# Bacillus subtilis comEB (ComE operon protein 2) [P32393]

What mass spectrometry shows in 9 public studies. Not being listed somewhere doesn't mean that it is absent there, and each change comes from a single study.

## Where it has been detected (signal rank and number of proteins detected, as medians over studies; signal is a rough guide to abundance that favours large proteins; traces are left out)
- cultured cells  rank 880 of 1700 (6 studies, 720 to 1000)
- spores  rank 1000 of 1800 (1 study)
- spores and germinating cells  rank 1000 of 1500 (1 study)
- pellicle biofilm  rank 1600 of 2500 (1 study)

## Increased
- ymcA deletion vs wild type, 60 min after shift to 54 °C — Bacillus subtilis cultures grown in LB medium at 37 °C — 2.9× (n=3)
- ymcA deletion vs wild type, late exponential phase — Bacillus subtilis 168 cells grown in LB — 2.6× (n=4)
- ymcA deletion vs (p)ppGpp0 parent, late exponential phase — Bacillus subtilis 168 cells grown in LB — 2.6× (n=4)

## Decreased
- 20 h vs 8 h of biofilm growth — pellicle biofilm of Bacillus subtilis NCIB 3610 — 48× (n=3)